== Heat shock protein 90 (Hsp90.3-A1), Triticum aestivum [F4Y595] ==

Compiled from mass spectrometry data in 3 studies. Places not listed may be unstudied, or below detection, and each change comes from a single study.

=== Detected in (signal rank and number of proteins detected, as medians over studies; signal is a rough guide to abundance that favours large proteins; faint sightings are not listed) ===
root — rank 4 of 6100 (1 study)
sourdough bread (microbial community with Triticum aestivum) — rank 390 of 1800 (1 study)
yeast bread (Triticum aestivum with Saccharomyces cerevisiae) — rank 420 of 1400 (1 study)
leaf — rank 1900 of 4100 (1 study)

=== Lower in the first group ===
drought (20% PEG-6000, 8 days) vs control [leaves of hydroponically grown wheat seedlings (cultivar Leningradskaya 6)]: 2-fold (n=3)